# Phospholipids, sphingolipids and diacylglycerols in pooled visceral white adipose tissue from lean humans (1 to 237 of 474)

A pool of abdominal visceral fat from lean adults (BMI below 25) was extracted with chloroform/methanol, and the bulk of the triacylglycerol was stripped away. The polar and amphiphilic lipids that remained were measured by C18 reversed-phase LC-MS. These include glycerophospholipids, sphingomyelins, ceramides and diacylglycerols.

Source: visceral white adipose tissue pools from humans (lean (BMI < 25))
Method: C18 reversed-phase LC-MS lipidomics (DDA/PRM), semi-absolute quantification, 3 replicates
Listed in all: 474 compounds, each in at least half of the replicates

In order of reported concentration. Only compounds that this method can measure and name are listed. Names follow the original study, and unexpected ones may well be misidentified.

PC 16:0_18:1
PC 16:0_18:2
SM 34:1;O2
PE P-18:0_20:4
PC 18:0_18:2
PE P-16:0_20:4
PC 16:0_20:4
PE P-16:0_18:2
SM 42:2;O2
PE P-18:1_20:4
PC 16:0_16:0
PC 36:1
PE 18:0_20:4
PE P-18:0_18:2
PC 18:0_20:4
PE P-34:1
SM 40:1;O2
PC 36:2
PC 32:1
PC 18:1_18:2
PC P-16:0_18:2
PC 36:3
PE P-17:0_20:3
PE P-36:1
PC 38:5
PE 18:0_18:2
PE 36:1
PE 34:1
PE P-18:1_18:2
SM 36:1;O2
SM 42:1;O2
SM 38:1;O2
PE P-36:3
PC P-16:0_20:4
PC P-34:1
PC 16:0_22:6
PS 18:0_18:1
PE P-16:0_22:4
PE 36:3
PE P-18:1_18:1
PE 18:1_18:1
PE P-16:0_22:6
LPC 16:0
SM 42:3;O2
SM 34:0;O2
PE 16:0_20:4
PE 16:0_18:2
PC 18:0_20:3
PE P-20:1_20:4
PC O-36:4
SM 41:1;O2
PS 18:0_18:2
SM 40:2;O2
PC 16:0_18:0
PC O-34:1
PE 18:1_22:4
PC 14:0_16:0
PE P-18:0_22:6
PE P-38:5
PE 18:1_20:4
PE P-16:0_20:5
PE P-18:0_22:4
PE 18:0_20:3
PE P-18:0_20:3
PE 18:1_20:3
PC P-16:0_16:0
PC O-18:1_20:4
PC 16:1_18:1
DG 34:1
SM 34:2;O2
LPC 18:0
PC O-16:0_18:2
SM 32:1;O2
PC P-18:0_18:2
PC O-16:0_16:0
PE P-17:0_20:4
PC O-38:6
PE 40:5
PE P-18:1_20:5
SM 36:2;O2
PC 33:1
PE P-40:6
PC 35:1
SM 33:1;O2
PE P-18:1_22:6
PC 36:4
PC 18:0_22:6
PE 16:0_22:6
PC P-16:0_20:3
PC 18:1_20:3
PC 16:0_22:4
LPC 18:1
Hex2Cer 18:1;O2/24:1
PC 18:0_20:5
PC 16:0_20:5
SM 41:2;O2
SM 35:1;O2
SM 39:1;O2
PC P-18:0_20:4
PE 18:0_22:4
PC O-18:1_18:2
PC P-16:0_16:1
PC 16:0_18:3
DG 18:1_18:1
PE P-18:1_20:3
PC 15:0_16:0
PE 18:0_22:6
PE P-17:0_22:4
PE P-17:0_18:2
PC 35:2
DG 16:0_18:2
PC 16:1_18:2
PC 38:6
PE P-18:1_22:4
PE P-20:0_20:4
Cer 34:1;O2
PE P-16:0_16:1
LPC 18:2
SM 38:2;O2
PE O-18:0_22:5
PE 18:1_22:6
PC 15:0_18:2
PI 18:0_20:4
PG 18:1_18:1
PC P-18:1_18:1
PC 18:0_22:5
PC 32:2
PC O-18:0_20:4
PS 18:0_20:4
PC O-18:0_18:2
PC 18:1_18:3
DG 32:1
SM 36:0;O2
PE P-18:1_17:1
PC 18:0_20:2 or PC 18:2_20:0
LPE P-16:0
PC O-18:1_18:1
PC 18:1_20:1
PC P-18:0_18:1
PE P-16:0_18:3
LPE 20:4
SM 43:2;O2
PE O-38:4
Cer 18:1;O2/25:0
PC O-18:0_18:1
PE P-18:0_20:1
LPE P-18:0
PC 18:1_22:6
PC 18:1_22:5
DG 18:1_18:2
PE 16:0_22:5
Cer 18:1;O2/24:1
PE 18:2_18:2
PE 17:0_18:1
PE P-18:1_16:1
PC O-18:0_16:0
PC P-16:0_20:5
PC 16:0_17:0
PS 16:0_18:1
PS 18:0_22:6
PE P-16:0_16:0
PE P-17:0_22:5
PE P-35:1
Cer 18:1;O/20:0
PC 18:0_22:4
PE 18:1_22:5
PC 20:1_20:4
Cer 18:1;O/22:0
Cer 18:1;O/24:1
LPE 18:2
LPE 18:1
PE 16:0_20:5
PE 16:0_16:1 or PE 14:0_18:1
PE P-38:2
PE 16:0_16:0
PE P-18:1_18:3
Cer 18:1;O2/24:0
Cer 40:1;O2
PE 18:0_20:1
LPE 18:0
PE P-20:0_22:5
PC 17:0_20:4
PG 16:1_18:1
PS 16:0_18:2
PC 18:0_20:1
Cer 18:2;O2/16:0
Hex2Cer 18:1;O2/24:0
Cer 18:2;O2/24:0
PE 17:0_20:4
Cer 42:3;O2
PC O-16:0_20:3
SM 40:0;O2
PG 16:0_18:1
PE 18:1_20:1
DG 16:0_16:0
PE 18:1_20:5
DG 16:1_18:1
Hex2Cer 18:2;O2/24:0
LPE P-18:1
Hex1Cer 18:1;O2/22:0
Cer 32:1;O2
PC O-16:0_16:1
LPC P-16:0
PE 16:0_18:3
PE P-18:0_22:5
PE 16:1_18:1
PC P-16:0_14:0
SM 38:0;O2
PC P-16:0_22:4
PC P-16:0_22:6
LPC 20:4
PE O-18:0_22:4
PI 18:1_20:4
PE P-34:0
Hex3Cer 18:1;O2/16:0
SM 43:1;O2
Hex2Cer 18:1;O2/24:2
PC 30:1
PC P-16:0_18:3
DG 14:0_16:0
PE 20:0_20:4
PC P-38:5
PE P-16:1_20:4
Hex1Cer 18:1;O2/16:0;O
PC P-18:0_20:3
Hex1Cer 18:1;O2/24:0
PC 16:1_20:4
DG 36:1
SM 40:3;O2
PE 16:1_18:2
Hex1Cer 18:1;O2/24:1
SM 44:2;O2
PC O-16:0_20:5
PC 20:4_20:4
PC P-16:1_18:2
Cer 18:1;O2/23:0
PC 18:1_22:4

The most abundant species are PC 16:0_18:1, PC 16:0_18:2 and SM 34:1;O2. Ethanolamine plasmalogens carrying arachidonate, such as PE P-18:0_20:4 and PE P-16:0_20:4, are also prominent. Whole visceral fat contains blood vessels and immune cells as well as adipocytes, and these contribute to the membrane lipids. The replicates are repeat measurements of one pool from a few donors, not separate individuals.